## Plasmodium falciparum PF3D7_0904800, Replication protein A1, small

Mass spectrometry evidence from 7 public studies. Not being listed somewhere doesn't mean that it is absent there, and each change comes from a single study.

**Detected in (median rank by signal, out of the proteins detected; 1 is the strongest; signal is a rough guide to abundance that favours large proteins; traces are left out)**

* stage V gametocytes  rank 110 of 2300 (1 study)
* cultured cells  rank 270 of 3500 (3 studies, 190 to 640)
* gametocytes  rank 440 of 4300 (1 study)
* asexual blood stage (Plasmodium falciparum with Homo sapiens)  rank 510 of 5900 (1 study)
* cultured cells (Plasmodium falciparum with Homo sapiens)  rank 670 of 2500 (1 study)

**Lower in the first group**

* Plasmodium falciparum parasites in cultured human red blood cells, whole cell lysate; GID1 knockout vs wild type: 1.5x (n=5)
* Plasmodium falciparum parasites in cultured human red blood cells, whole cell lysate; GID2 knockout vs wild type: 1.7x (n=5)
* Plasmodium falciparum IGP2 gametocytes in cultured human red blood cells; DPL deletion vs wild type, day 9: 2.5x (n=4)
* Plasmodium falciparum IGP2 gametocytes in cultured human red blood cells; DPL deletion vs wild type, day 12: 3.5x (n=4)

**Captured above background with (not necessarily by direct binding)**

* streptavidin pull-downs from schizont-stage Plasmodium falciparum NF54 parasites cultured in human erythrocytes; PfSAMS-GFP-BirA pull-down vs wild-type NF54 control pull-down: 25x (n=3)